DNAAF11 Dynein axonemal assembly factor 11 in Homo sapiens

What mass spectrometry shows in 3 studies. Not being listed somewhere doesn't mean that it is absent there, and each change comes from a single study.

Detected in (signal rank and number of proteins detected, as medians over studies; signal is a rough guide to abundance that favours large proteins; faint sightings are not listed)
• chorionic villi | rank 1000 of 1500 (1 study)

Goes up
• Sertoli cell only syndrome vs obstructive azoospermia with normal spermatogenesis [formalin-fixed paraffin-embedded testis biopsies from men with azoospermia]: 2.3× (n=9)

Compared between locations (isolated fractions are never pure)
• FOXJ1-positive vs FOXJ1-negative epithelium [laser-microdissected epithelial cells from human fallopian tube lesions and high-grade serous carcinoma]: 1.6× higher (n=25)